# Staphylococcus aureus SAOUHSC_01255 (Peptidase_M16_C domain-containing protein)

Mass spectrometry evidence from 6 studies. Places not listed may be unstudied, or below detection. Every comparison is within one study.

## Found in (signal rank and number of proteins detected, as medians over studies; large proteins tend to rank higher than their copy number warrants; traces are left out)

cultured cells: #690 of 1500 (5 studies, 600 to 970)

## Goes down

monensin-resistant mutant 1 vs susceptible parent strain [Staphylococcus aureus USA300 JE2 strains grown in Mueller-Hinton broth]: 1.5x (n=2)
monensin-resistant mutant 2 vs susceptible parent strain [Staphylococcus aureus USA300 JE2 strains grown in Mueller-Hinton broth]: 1.5x (n=2)